**LOC100283101 (60S ribosomal protein L18a) in Zea mays**

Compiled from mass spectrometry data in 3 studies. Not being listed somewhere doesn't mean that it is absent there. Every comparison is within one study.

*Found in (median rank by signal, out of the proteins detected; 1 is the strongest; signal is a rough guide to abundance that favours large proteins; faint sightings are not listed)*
- leaf | rank 500 of 1600 (2 studies, 210 to 800)
- root | rank 500 of 990 (1 study)

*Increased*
- PEG osmotic stress vs control in sensitive line [leaves of popcorn maize seedlings of the osmotic-sensitive inbred line 1877-3]: 1.7-fold (n=3)

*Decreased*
- water stress vs well-watered [leaves of drought-sensitive popcorn inbred line L61 (Zea mays var. everta)]: 8-fold (n=3)